== CDP-diacylglycerol--glycerol-3-phosphate 3-phosphatidyltransferase (PGS1), Gallus gallus ==

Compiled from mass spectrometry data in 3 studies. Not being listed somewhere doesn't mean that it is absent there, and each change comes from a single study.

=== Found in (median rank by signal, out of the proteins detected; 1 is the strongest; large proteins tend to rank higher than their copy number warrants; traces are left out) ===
* DT40 cells  no. 580 of 6100 (1 study)

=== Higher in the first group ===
* chondrogenic micromass cultures from chicken embryonic limb bud chondroprogenitor cells; day 15 vs day 1 of chondrogenic culture: 2-fold (n=3)

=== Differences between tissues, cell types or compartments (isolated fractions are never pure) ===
* Gallus gallus embryo cells; migrasomes (trypsin) vs cell body: 1.5-fold higher (n=2)